Pseudomonas putida carB (Carbamoyl phosphate synthase large chain)

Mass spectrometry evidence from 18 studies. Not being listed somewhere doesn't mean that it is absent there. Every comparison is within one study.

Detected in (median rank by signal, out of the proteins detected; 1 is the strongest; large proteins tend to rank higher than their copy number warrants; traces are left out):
  cultured cells: rank 53 of 2000 (17 studies, middle half 43 to 77)

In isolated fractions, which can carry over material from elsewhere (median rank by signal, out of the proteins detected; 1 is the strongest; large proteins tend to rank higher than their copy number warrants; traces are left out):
  cultured cells, membranes: rank 67 of 2400 (1 study)

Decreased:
  30 mM NaF vs no NaF in PP_3125 deletion, in Pseudomonas putida KT2440 cells in early exponential growth: 1.6× (n=3)